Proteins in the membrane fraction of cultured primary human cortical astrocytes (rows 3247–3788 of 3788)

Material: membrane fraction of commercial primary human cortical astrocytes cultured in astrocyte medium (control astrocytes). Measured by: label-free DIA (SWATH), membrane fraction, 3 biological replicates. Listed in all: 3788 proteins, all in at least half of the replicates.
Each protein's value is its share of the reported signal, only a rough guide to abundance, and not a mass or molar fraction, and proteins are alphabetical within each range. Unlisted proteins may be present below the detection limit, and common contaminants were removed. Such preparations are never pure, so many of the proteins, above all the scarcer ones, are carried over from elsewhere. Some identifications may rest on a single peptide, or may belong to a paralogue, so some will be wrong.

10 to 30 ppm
• ABCB10 ATP-binding cassette sub-family B member 10, mitochondrial
• ABCB8 Mitochondrial potassium channel ATP-binding subunit
• ABCF3 ATP-binding cassette sub-family F member 3
• ABHD6 Monoacylglycerol lipase ABHD6
• ACOT8 Acyl-coenzyme A thioesterase 8
• ACSF3 Malonate--CoA ligase ACSF3, mitochondrial
• ADI1 Acireductone dioxygenase
• AGTRAP Type-1 angiotensin II receptor-associated protein
• ALDH16A1 Aldehyde dehydrogenase family 16 member A1
• ALG3 Dol-P-Man:Man(5)GlcNAc(2)-PP-Dol alpha-1,3-mannosyltransferase
• ANAPC7 Anaphase-promoting complex subunit 7
• ANKRD17 Ankyrin repeat domain-containing protein 17
• ANLN Anillin
• AP2S1 AP-2 complex subunit sigma
• AP3M2 AP-3 complex subunit mu-2
• APOL2 Apolipoprotein L2
• APPL1 DCC-interacting protein 13-alpha
• ARHGAP18 Rho GTPase-activating protein 18
• ARL10 ADP-ribosylation factor-like protein 10
• ARL6IP4 ADP-ribosylation factor-like protein 6-interacting protein 4
• ARMT1 Damage-control phosphatase ARMT1
• ASCC1 Activating signal cointegrator 1 complex subunit 1
• ATPAF1 ATP synthase mitochondrial F1 complex assembly factor 1
• B4GALT7 Beta-1,4-galactosyltransferase 7
• BCCIP BRCA2 and CDKN1A-interacting protein
• BCL2L13 Bcl-2-like protein 13
• BDH2 Dehydrogenase/reductase SDR family member 6
• BNIP3 BCL2/adenovirus E1B 19 kDa protein-interacting protein 3
• BPHL Serine hydrolase BPHL
• BUD31 Protein BUD31 homolog
• C2orf49 Ashwin
• CBR3 Carbonyl reductase [NADPH] 3
• CCDC25 Coiled-coil domain-containing protein 25
• CCDC50 Coiled-coil domain-containing protein 50
• CCDC93 Coiled-coil domain-containing protein 93
• CCNB2 G2/mitotic-specific cyclin-B2
• CD58 Lymphocyte function-associated antigen 3
• CDK2 Cyclin-dependent kinase 2
• CDK4 Cyclin-dependent kinase 4
• CDK9 Cyclin-dependent kinase 9
• CELF2 CUGBP Elav-like family member 2
• CEP170 Centrosomal protein of 170 kDa
• CHAMP1 Chromosome alignment-maintaining phosphoprotein 1
• CHMP2B Charged multivesicular body protein 2b
• CLGN Calmegin
• CMSS1 Protein CMSS1
• CNPY3 Protein canopy homolog 3
• CNPY4 Protein canopy homolog 4
• COASY Bifunctional coenzyme A synthase
• COMMD1 COMM domain-containing protein 1
• COQ8B Atypical kinase COQ8B, mitochondrial
• CORO1A Coronin-1A
• CPNE4 Copine-4
• CPQ Carboxypeptidase Q
• CRIM1 Cysteine-rich motor neuron 1 protein
• CRMP1 Dihydropyrimidinase-related protein 1
• CROT Peroxisomal carnitine O-octanoyltransferase
• CRYZL1 Quinone oxidoreductase-like protein 1
• CSNK2A2 Casein kinase II subunit alpha'
• CSTF3 Cleavage stimulation factor subunit 3
• CTPS2 CTP synthase 2
• CUX1 Protein CASP
• CWC15 Spliceosome-associated protein CWC15 homolog
• CYP2U1 Cytochrome P450 2U1
• CYTH2/CYTH1/CYTH3 Cytohesin-2
• DCAF13 DDB1- and CUL4-associated factor 13
• DCPS m7GpppX diphosphatase
• DCTN3 Dynactin subunit 3
• DCTN5 Dynactin subunit 5
• DCUN1D3 DCN1-like protein 3
• DDX23 Probable ATP-dependent RNA helicase DDX23
• DMAC2 Distal membrane-arm assembly complex protein 2
• DMAC2L ATP synthase subunit s, mitochondrial
• DNAJB12 DnaJ homolog subfamily B member 12
• DNAJB6 DnaJ homolog subfamily B member 6
• DNAJC1 DnaJ homolog subfamily C member 1
• DNAJC25 DnaJ homolog subfamily C member 25
• DOCK5 Dedicator of cytokinesis protein 5
• DOCK7 Dedicator of cytokinesis protein 7
• DOLPP1 Dolichyldiphosphatase 1
• DPP7 Dipeptidyl peptidase 2
• DPY19L4 Probable C-mannosyltransferase DPY19L4
• DPYSL4 Dihydropyrimidinase-related protein 4
• DRAP1 Dr1-associated corepressor
• DUSP3 Dual specificity protein phosphatase 3
• EED Polycomb protein EED
• EIF2B4 Translation initiation factor eIF2B subunit delta
• EIF4E2 Eukaryotic translation initiation factor 4E type 2
• ELMO2 Engulfment and cell motility protein 2
• ELP1 Elongator complex protein 1
• ENOPH1 Enolase-phosphatase E1
• ENTPD6 Ectonucleoside triphosphate diphosphohydrolase 6
• EPB41L5 Band 4.1-like protein 5
• EPHA5 Ephrin type-A receptor 5
• EPN1 Epsin-1
• EPN3 Epsin-3
• ERBB2 Receptor tyrosine-protein kinase erbB-2
• EXOSC1 Exosome complex component CSL4
• EXOSC8 Exosome complex component RRP43
• EXOSC9 Exosome complex component RRP45
• EXT2 Exostosin-2
• EXTL3 Exostosin-like 3
• FAM177A1 Protein FAM177A1
• FAM3A Protein FAM3A
• FARS2 Phenylalanine--tRNA ligase, mitochondrial
• FAS Tumor necrosis factor receptor superfamily member 6
• FIP1L1 Pre-mRNA 3'-end-processing factor FIP1
• FOCAD Focadhesin
• FOXK1 Forkhead box protein K1
• FOXRED1 FAD-dependent oxidoreductase domain-containing protein 1
• FRYL Protein furry homolog-like
• FTL Ferritin light chain
• GATD1 Glutamine amidotransferase-like class 1 domain-containing protein 1
• GFUS GDP-L-fucose synthase
• GMPPA Mannose-1-phosphate guanylyltransferase regulatory subunit alpha
• GMPR2 GMP reductase 2
• GOLGA2 Golgin subfamily A member 2
• GPM6B Neuronal membrane glycoprotein M6-b
• GPR107 Protein GPR107
• GRN Progranulin
• GSTM2 Glutathione S-transferase Mu 2
• GTF3C4 General transcription factor 3C polypeptide 4
• GTPBP1 GTP-binding protein 1
• HACD1 Very-long-chain (3R)-3-hydroxyacyl-CoA dehydratase 1
• HINT3 Adenosine 5'-monophosphoramidase HINT3
• HLA-H Putative HLA class I histocompatibility antigen, alpha chain H
• IFT27 Intraflagellar transport protein 27 homolog
• IGSF8 Immunoglobulin superfamily member 8
• IK Protein Red
• IL6ST Interleukin-6 receptor subunit beta
• INPP5K Inositol polyphosphate 5-phosphatase K
• INTS7 Integrator complex subunit 7
• IPO4 Importin-4
• ISCA1 Iron-sulfur cluster assembly 1 homolog, mitochondrial
• ITFG1 T-cell immunomodulatory protein
• ITGA10 Integrin alpha-10
• ITGB4 Integrin beta-4
• ITM2B Integral membrane protein 2B
• ITM2C Integral membrane protein 2C
• KDM1A Lysine-specific histone demethylase 1A
• KIF13B Kinesin-like protein KIF13B
• KIF4A Chromosome-associated kinesin KIF4A
• LACTB2 Endoribonuclease LACTB2
• LARP4 La-related protein 4
• LEMD3 Inner nuclear membrane protein Man1
• LEPROT Leptin receptor gene-related protein
• LLGL1 Lethal(2) giant larvae protein homolog 1
• LMCD1 LIM and cysteine-rich domains protein 1
• LRRN4CL LRRN4 C-terminal-like protein
• LUC7L3 Luc7-like protein 3
• LYAR Cell growth-regulating nucleolar protein
• MACO1 Macoilin
• MAP2K3 Dual specificity mitogen-activated protein kinase kinase 3
• MAPK14 Mitogen-activated protein kinase 14
• MAPKAPK2 MAP kinase-activated protein kinase 2
• MARCKS Myristoylated alanine-rich C-kinase substrate
• MDN1 Midasin
• MFSD8 Major facilitator superfamily domain-containing protein 8
• MGLL Monoglyceride lipase
• MITD1 MIT domain-containing protein 1
• MKRN2 E3 ubiquitin-protein ligase makorin-2
• MORC2 ATPase MORC2
• MORF4L1 Mortality factor 4-like protein 1
• MPDZ Multiple PDZ domain protein
• MRI1 Methylthioribose-1-phosphate isomerase
• MRPL30 Large ribosomal subunit protein uL30m
• MRPL32 Large ribosomal subunit protein bL32m
• MRPL33 Large ribosomal subunit protein bL33m
• MRPS18C Small ribosomal subunit protein bS18m
• MSH2 DNA mismatch repair protein Msh2
• MSH6 DNA mismatch repair protein Msh6
• MT-ND4 NADH-ubiquinone oxidoreductase chain 4
• MTFR1L Mitochondrial fission regulator 1-like
• MTMR6 Phosphatidylinositol-3,5-bisphosphate 3-phosphatase MTMR6
• MTPAP Poly(A) RNA polymerase, mitochondrial
• MUL1 Mitochondrial ubiquitin ligase activator of NFKB 1
• NAGLU Alpha-N-acetylglucosaminidase
• NCBP2 Nuclear cap-binding protein subunit 2
• NCOA5 Nuclear receptor coactivator 5
• NDUFAF1 Complex I intermediate-associated protein 30, mitochondrial
• NDUFAF5 Arginine-hydroxylase NDUFAF5, mitochondrial
• NDUFB1 NADH dehydrogenase [ubiquinone] 1 beta subcomplex subunit 1
• NECTIN3 Nectin-3
• NEK9 Serine/threonine-protein kinase Nek9
• NELFB Negative elongation factor B
• NEU1 Sialidase-1
• NF1 Neurofibromin
• NFIC Nuclear factor 1 C-type
• NHERF1 Na(+)/H(+) exchange regulatory cofactor NHE-RF1
• NHLRC2 NHL repeat-containing protein 2
• NKRF NF-kappa-B-repressing factor
• NOC4L Nucleolar complex protein 4 homolog
• NOL11 Nucleolar protein 11
• NOSIP Nitric oxide synthase-interacting protein
• NOTCH1 Neurogenic locus notch homolog protein 1
• NOVA1 RNA-binding protein Nova-1
• NPM3 Nucleoplasmin-3
• NPTX1 Neuronal pentraxin-1
• NSA2 Ribosome biogenesis protein NSA2 homolog
• NUDCD2 NudC domain-containing protein 2
• NUDCD3 NudC domain-containing protein 3
• NUP107 Nuclear pore complex protein Nup107
• NUP35 Nucleoporin NUP35
• NUP37 Nucleoporin Nup37
• NUP43 Nucleoporin Nup43
• OARD1 ADP-ribose glycohydrolase OARD1
• OSBPL10 Oxysterol-binding protein-related protein 10
• OSMR Oncostatin-M-specific receptor subunit beta
• OSTF1 Osteoclast-stimulating factor 1
• OVCA2 Esterase OVCA2
• PAM Peptidyl-glycine alpha-amidating monooxygenase
• PAPOLA Poly(A) polymerase alpha
• PARP14 Protein mono-ADP-ribosyltransferase PARP14
• PAWR PRKC apoptosis WT1 regulator protein
• PCID2 PCI domain-containing protein 2
• PDCD1LG2 Programmed cell death 1 ligand 2
• PDGFRA Platelet-derived growth factor receptor alpha
• PDS5B Sister chromatid cohesion protein PDS5 homolog B
• PDZD8 PDZ domain-containing protein 8
• PEA15 Astrocytic phosphoprotein PEA-15
• PELP1 Proline-, glutamic acid- and leucine-rich protein 1
• PGM2 Phosphopentomutase
• PHLDA1 Pleckstrin homology-like domain family A member 1
• PHLDB1 Pleckstrin homology-like domain family B member 1
• PHYH Phytanoyl-CoA dioxygenase, peroxisomal
• PIGO GPI ethanolamine phosphate transferase 3, catalytic subunit
• PKN1 Serine/threonine-protein kinase N1
• PLCD3 1-phosphatidylinositol 4,5-bisphosphate phosphodiesterase delta-3
• POLR1B DNA-directed RNA polymerase I subunit RPA2
• POLR1D DNA-directed RNA polymerases I and III subunit RPAC2
• POLR2C DNA-directed RNA polymerase II subunit RPB3
• POLR2H DNA-directed RNA polymerases I, II, and III subunit RPABC3
• POLR2L DNA-directed RNA polymerases I, II, and III subunit RPABC5
• POMGNT1 Protein O-linked-mannose beta-1,2-N-acetylglucosaminyltransferase 1
• POMK Protein O-mannose kinase
• POP1 Ribonucleases P/MRP protein subunit POP1
• PPCS Phosphopantothenate--cysteine ligase
• PPIH Peptidyl-prolyl cis-trans isomerase H
• PPM1A Protein phosphatase 1A
• PRPF3 U4/U6 small nuclear ribonucleoprotein Prp3
• PRPF4 U4/U6 small nuclear ribonucleoprotein Prp4
• PTBP3 Polypyrimidine tract-binding protein 3
• PTGR3 Prostaglandin reductase 3
• PUM2 Pumilio homolog 2
• RAB11FIP1 Rab11 family-interacting protein 1
• RAB2B Ras-related protein Rab-2B
• RABEPK Rab9 effector protein with kelch motifs
• RABGAP1 Rab GTPase-activating protein 1
• RANBP6 Ran-binding protein 6
• RB1 Retinoblastoma-associated protein
• RBM15B Putative RNA-binding protein 15B
• RBM34 RNA-binding protein 34
• RDH13 Retinol dehydrogenase 13
• REEP4 Receptor expression-enhancing protein 4
• RELA Transcription factor p65
• RETREG2 Reticulophagy regulator 2
• RHBDD2 Rhomboid domain-containing protein 2
• RHOF Rho-related GTP-binding protein RhoF
• RND3 Rho-related GTP-binding protein RhoE
• RNF149 E3 ubiquitin-protein ligase RNF149
• RNF170 E3 ubiquitin-protein ligase RNF170
• RNF2 E3 ubiquitin-protein ligase RING2
• RNF214 RING finger protein 214
• RPA1 Replication protein A 70 kDa DNA-binding subunit
• RRP15 RRP15-like protein
• RUFY1 RUN and FYVE domain-containing protein 1
• SCPEP1 Retinoid-inducible serine carboxypeptidase
• SDAD1 Protein SDA1 homolog
• SELENOK Selenoprotein K
• SERINC3 Serine incorporator 3
• SETD3 Actin-histidine N-methyltransferase
• SFT2D2 Vesicle transport protein SFT2B
• SGPP1 Sphingosine-1-phosphate phosphatase 1
• SHKBP1 SH3KBP1-binding protein 1
• SHQ1 Protein SHQ1 homolog
• SLC14A1 Urea transporter 1
• SLC15A4 Solute carrier family 15 member 4
• SLC25A19 Mitochondrial thiamine pyrophosphate carrier
• SLC25A40 Mitochondrial glutathione transporter SLC25A40
• SLC26A2 Sulfate transporter
• SLC35A2 UDP-galactose translocator
• SLC35C1 GDP-fucose transporter 1
• SLC38A7 Sodium-coupled neutral amino acid transporter 7
• SLC39A13 Zinc transporter ZIP13
• SLC39A6 Zinc transporter ZIP6
• SLC5A3 Sodium/myo-inositol cotransporter
• SLC9A6 Sodium/hydrogen exchanger 6
• SLTM SAFB-like transcription modulator
• SMAD5 Mothers against decapentaplegic homolog 5
• SMAP2 Stromal membrane-associated protein 2
• SMIM26 Small integral membrane protein 26
• SMN1 Survival motor neuron protein
• SMPD4 Sphingomyelin phosphodiesterase 4
• SNX18 Sorting nexin-18
• SNX7 Sorting nexin-7
• SNX8 Sorting nexin-8
• SORBS3 Vinexin
• SPART Spartin
• SPPL2B Signal peptide peptidase-like 2B
• SRRM1 Serine/arginine repetitive matrix protein 1
• SRSF11 Serine/arginine-rich splicing factor 11
• STAG2 Cohesin subunit SA-2
• STBD1 Starch-binding domain-containing protein 1
• STRN3 Striatin-3
• STX6 Syntaxin-6
• SUN1 SUN domain-containing protein 1
• SUOX Sulfite oxidase, mitochondrial
• TAF15 TATA-binding protein-associated factor 2N
• TBCE Tubulin-specific chaperone E
• TBK1 Serine/threonine-protein kinase TBK1
• TBL1XR1 F-box-like/WD repeat-containing protein TBL1XR1
• TCOF1 Treacle protein
• TFCP2 Alpha-globin transcription factor CP2
• TGFB1 Transforming growth factor beta-1 proprotein
• TGOLN2 Trans-Golgi network integral membrane protein 2
• THG1L Probable tRNA(His) guanylyltransferase
• THOC3 THO complex subunit 3
• THOC5 THO complex subunit 5
• TIMM29 Mitochondrial import inner membrane translocase subunit Tim29
• TK1 Thymidine kinase, cytosolic
• TMBIM1 Protein lifeguard 3
• TMED3 Transmembrane emp24 domain-containing protein 3
• TMEM115 Transmembrane protein 115
• TMEM120A Transmembrane protein 120A
• TMEM223 Transmembrane protein 223
• TMEM50B Transmembrane protein 50B
• TMEM63A Mechanosensitive cation channel TMEM63A
• TMPPE Transmembrane protein with metallophosphoesterase domain
• TMT1A Thiol S-methyltransferase TMT1A
• TMUB1 Transmembrane and ubiquitin-like domain-containing protein 1
• TPST2 Protein-tyrosine sulfotransferase 2
• TRAPPC1 Trafficking protein particle complex subunit 1
• TRAPPC5 Trafficking protein particle complex subunit 5
• TRIM4 E3 ubiquitin-protein ligase TRIM4
• TRIP10 Cdc42-interacting protein 4
• TRMT1L tRNA (guanine(27)-N(2))-dimethyltransferase
• TRPM4 Transient receptor potential cation channel subfamily M member 4
• TSPAN13 Tetraspanin-13
• TTC38 Tetratricopeptide repeat protein 38
• TWSG1 Twisted gastrulation protein homolog 1
• UBE2J1 Ubiquitin-conjugating enzyme E2 J1
• UBE2Z Ubiquitin-conjugating enzyme E2 Z
• UBP1 Upstream-binding protein 1
• UHRF2 E3 ubiquitin-protein ligase UHRF2
• USP12/USP46 Ubiquitin carboxyl-terminal hydrolase 12
• UTP15 U3 small nucleolar RNA-associated protein 15 homolog
• UTP18 U3 small nucleolar RNA-associated protein 18 homolog
• UXS1 UDP-glucuronic acid decarboxylase 1
• VCAN Versican core protein
• VPS39 Vam6/Vps39-like protein
• VPS51 Vacuolar protein sorting-associated protein 51 homolog
• VPS53 Vacuolar protein sorting-associated protein 53 homolog
• VTA1 Vacuolar protein sorting-associated protein VTA1 homolog
• VWA5A von Willebrand factor A domain-containing protein 5A
• WARS2 Tryptophan--tRNA ligase, mitochondrial
• WASH3P/WASH2P Putative WAS protein family homolog 3
• WASHC4 WASH complex subunit 4
• WDR48 WD repeat-containing protein 48
• WDR75 WD repeat-containing protein 75
• XPNPEP3 Xaa-Pro aminopeptidase 3
• XPO7 Exportin-7
• XRN1 5'-3' exoribonuclease 1
• XXYLT1 Xyloside xylosyltransferase 1
• XYLT2 Xylosyltransferase 2
• YBEY Endoribonuclease YbeY
• YTHDC1 YTH domain-containing protein 1
• YTHDC2 3'-5' RNA helicase YTHDC2
• ZC3H14 Zinc finger CCCH domain-containing protein 14
• ZNF326 DBIRD complex subunit ZNF326
• ZRANB2 Zinc finger Ran-binding domain-containing protein 2

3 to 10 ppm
• AAMP Angio-associated migratory cell protein
• AATF Protein AATF
• APH1B Gamma-secretase subunit APH-1B
• ARHGAP12 Rho GTPase-activating protein 12
• ARHGEF40 Rho guanine nucleotide exchange factor 40
• ATL1 Atlastin-1
• ATM Serine-protein kinase ATM
• ATP6V1B1 V-type proton ATPase subunit B, kidney isoform
• BNIP3L BCL2/adenovirus E1B 19 kDa protein-interacting protein 3-like
• C11orf54 Ester hydrolase C11orf54
• CCBE1 Collagen and calcium-binding EGF domain-containing protein 1
• CD99 CD99 antigen
• CDC16 Cell division cycle protein 16 homolog
• CHCHD7 Coiled-coil-helix-coiled-coil-helix domain-containing protein 7
• CHPF Chondroitin sulfate synthase 2
• CHSY1 Chondroitin sulfate synthase 1
• CLCN6 H(+)/Cl(-) exchange transporter 6
• CLN3 Battenin
• CNEP1R1 Nuclear envelope phosphatase-regulatory subunit 1
• CNOT9 CCR4-NOT transcription complex subunit 9
• COL14A1 Collagen alpha-1(XIV) chain
• COMMD4 COMM domain-containing protein 4
• CRNKL1 Crooked neck-like protein 1
• CTNNAL1 Alpha-catulin
• CYB561D2 Transmembrane reductase CYB561D2
• CYSTM1 Cysteine-rich and transmembrane domain-containing protein 1
• DERA Deoxyribose-phosphate aldolase
• DHRS7B Dehydrogenase/reductase SDR family member 7B
• DTX3L E3 ubiquitin-protein ligase DTX3L
• ECHDC3 Enoyl-CoA hydratase domain-containing protein 3, mitochondrial
• ECSIT Evolutionarily conserved signaling intermediate in Toll pathway, mitochondrial
• EFL1 Elongation factor-like GTPase 1
• ERCC3 General transcription and DNA repair factor IIH helicase/translocase subunit XPB
• EXOC6B Exocyst complex component 6B
• EXT1 Exostosin-1
• FADS3 Fatty acid desaturase 3
• FAM120C Constitutive coactivator of PPAR-gamma-like protein 2
• FAM210A Protein FAM210A
• FBLIM1 Filamin-binding LIM protein 1
• FBLN1 Fibulin-1
• FCGRT IgG receptor FcRn large subunit p51
• GEMIN4 Gem-associated protein 4
• GGT7 Glutathione hydrolase 7
• GHDC GH3 domain-containing protein
• GIPC2 PDZ domain-containing protein GIPC2
• GLDC Glycine dehydrogenase (decarboxylating), mitochondrial
• GPR180 Integral membrane protein GPR180
• GRK6 G protein-coupled receptor kinase 6
• GTF2F1 General transcription factor IIF subunit 1
• GTPBP6 Putative GTP-binding protein 6
• HELLS Lymphoid-specific helicase
• HPF1 Histone PARylation factor 1
• HSD17B8 (3R)-3-hydroxyacyl-CoA dehydrogenase
• IFI27L2 Interferon alpha-inducible protein 27-like protein 2
• IMPDH1 Inosine-5'-monophosphate dehydrogenase 1
• INTS11 Integrator complex subunit 11
• INTS13 Integrator complex subunit 13
• IRF2BPL Probable E3 ubiquitin-protein ligase IRF2BPL
• ITPRIP Inositol 1,4,5-trisphosphate receptor-interacting protein
• JAM2 Junctional adhesion molecule B
• KLC2 Kinesin light chain 2
• KNTC1 Kinetochore-associated protein 1
• LMBR1/LMBR1L Limb region 1 protein homolog
• LPGAT1 Acyl-CoA:lysophosphatidylglycerol acyltransferase 1
• MB21D2 Nucleotidyltransferase MB21D2
• MECP2 Methyl-CpG-binding protein 2
• MED1 Mediator of RNA polymerase II transcription subunit 1
• MED14 Mediator of RNA polymerase II transcription subunit 14
• MED20 Mediator of RNA polymerase II transcription subunit 20
• MEMO1 Protein MEMO1
• METTL13 eEF1A lysine and N-terminal methyltransferase
• MINK1 Misshapen-like kinase 1
• MLF2 Myeloid leukemia factor 2
• MON2 Protein MON2 homolog
• MRM1 rRNA methyltransferase 1, mitochondrial
• MTMR1 Phosphatidylinositol-3-phosphate phosphatase MTMR1
• MTMR10 Myotubularin-related protein 10
• MYCBP2 E3 ubiquitin-protein ligase MYCBP2
• NAA35 N-alpha-acetyltransferase 35, NatC auxiliary subunit
• NACC1 Nucleus accumbens-associated protein 1
• NOL10 Nucleolar protein 10
• NOL9 Polynucleotide 5'-hydroxyl-kinase NOL9
• NPR2 Atrial natriuretic peptide receptor 2
• NSMCE2 E3 SUMO-protein ligase NSE2
• NUBP1 Cytosolic Fe-S cluster assembly factor NUBP1
• NUDCD1 NudC domain-containing protein 1
• NUDT8 Mitochondrial coenzyme A diphosphatase NUDT8
• ODF2 Outer dense fiber protein 2
• ORC4 Origin recognition complex subunit 4
• OSBPL9 Oxysterol-binding protein-related protein 9
• PAAF1 Proteasomal ATPase-associated factor 1
• PALS1 Protein PALS1
• PCM1 Pericentriolar material 1 protein
• PDCD4 Programmed cell death protein 4
• PDSS2 All trans-polyprenyl-diphosphate synthase PDSS2
• PEX13 Peroxisomal membrane protein PEX13
• PHLDA3 Pleckstrin homology-like domain family A member 3
• PHLDB2 Pleckstrin homology-like domain family B member 2
• PKP4 Plakophilin-4
• PLAA Phospholipase A-2-activating protein
• PLCD1 1-phosphatidylinositol 4,5-bisphosphate phosphodiesterase delta-1
• PLD2 Phospholipase D2
• PNKD Probable thioesterase PNKD
• POLR1E DNA-directed RNA polymerase I subunit RPA49
• PPIL3 Peptidyl-prolyl cis-trans isomerase-like 3
• PPM1F Protein phosphatase 1F
• PPM1G Protein phosphatase 1G
• PPP2R5E Serine/threonine-protein phosphatase 2A 56 kDa regulatory subunit epsilon isoform
• PRR11 Proline-rich protein 11
• PRRX1 Paired mesoderm homeobox protein 1
• PTCD2 Pentatricopeptide repeat-containing protein 2, mitochondrial
• PTPMT1 Phosphatidylglycerophosphatase and protein-tyrosine phosphatase 1
• PYCR3 Pyrroline-5-carboxylate reductase 3
• RAB3D Ras-related protein Rab-3D
• RAB3GAP1 Rab3 GTPase-activating protein catalytic subunit
• RAB3GAP2 Rab3 GTPase-activating protein non-catalytic subunit
• RAC2 Ras-related C3 botulinum toxin substrate 2
• RASA1 Ras GTPase-activating protein 1
• RAVER1 Ribonucleoprotein PTB-binding 1
• RBM26 RNA-binding protein 26
• RELL1 RELT-like protein 1
• RIOX1 Ribosomal oxygenase 1
• ROBO1 Roundabout homolog 1
• RSF1 Remodeling and spacing factor 1
• RTF2 Replication termination factor 2
• RTN1 Reticulon-1
• SAMHD1 Deoxynucleoside triphosphate triphosphohydrolase SAMHD1
• SDK1 Protein sidekick-1
• SERPINB8 Serpin B8
• SIDT2 SID1 transmembrane family member 2
• SLC25A32 Solute carrier family 25 member 32
• SLC25A46 Mitochondrial outer membrane protein SLC25A46
• SLC30A5 Proton-coupled zinc antiporter SLC30A5
• SLC35B1 Solute carrier family 35 member B1
• SLC35D1 Nucleotide sugar transporter SLC35D1
• SLC5A6 Sodium-dependent multivitamin transporter
• SLC66A2 Solute carrier family 66 member 2
• SLC67A1 Solute carrier family 67 member A1
• SMARCE1 SWI/SNF-related matrix-associated actin-dependent regulator of chromatin subfamily E member 1
• SPIN1 Spindlin-1
• SPNS1 Protein spinster homolog 1
• SPOUT1 28S rRNA (uridine-N(3))-methyltransferase
• SPR Sepiapterin reductase
• SRGAP1 SLIT-ROBO Rho GTPase-activating protein 1
• STK3 Serine/threonine-protein kinase 3
• SUMF1 Formylglycine-generating enzyme
• SUPT5H Transcription elongation factor SPT5
• SVIL Supervillin
• SYDE1 Rho GTPase-activating protein SYDE1
• TAOK2 Serine/threonine-protein kinase TAO2
• TBC1D10A TBC1 domain family member 10A
• THOP1 Thimet oligopeptidase
• TIMP2 Metalloproteinase inhibitor 2
• TIPRL TIP41-like protein
• TLCD3A TLC domain-containing protein 3A
• TMEM147 BOS complex subunit TMEM147
• TMEM237 Transmembrane protein 237
• TMEM47 Transmembrane protein 47
• TNPO3 Transportin-3
• TPST1 Protein-tyrosine sulfotransferase 1
• TRMT61B tRNA (adenine(58)-N(1))-methyltransferase, mitochondrial
• UBE2V2 Ubiquitin-conjugating enzyme E2 variant 2
• UCHL3 Ubiquitin carboxyl-terminal hydrolase isozyme L3
• USP33 Ubiquitin carboxyl-terminal hydrolase 33
• VARS2 Valine--tRNA ligase, mitochondrial
• VPS33B Vacuolar protein sorting-associated protein 33B
• WASHC5 WASH complex subunit 5
• WDR26 WD repeat-containing protein 26
• YIPF6 Protein YIPF6
• ZDHHC18 Palmitoyltransferase ZDHHC18
• ZNF800 Zinc finger protein 800

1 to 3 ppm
• RPAP3 RNA polymerase II-associated protein 3